C11orf54 (C11orf54 homolog) in Gallus gallus [A0A8V0Y7M7]

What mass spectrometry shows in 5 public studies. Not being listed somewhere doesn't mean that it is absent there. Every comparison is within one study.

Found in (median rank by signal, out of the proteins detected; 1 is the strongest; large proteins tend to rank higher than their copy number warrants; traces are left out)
liver [#230 of 5300 (1 study)]
breast muscle [#260 of 400 (1 study)]
blood plasma [#410 of 660 (1 study)]
brain [#2000 of 6300 (1 study)]
DT40 cells [#2300 of 4100 (1 study)]

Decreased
resilient vs susceptible birds, 48 h after H7N1 HPAIV infection, in blood plasma of Ross 308 broiler chickens: quantified only in susceptible 48 h (n=2)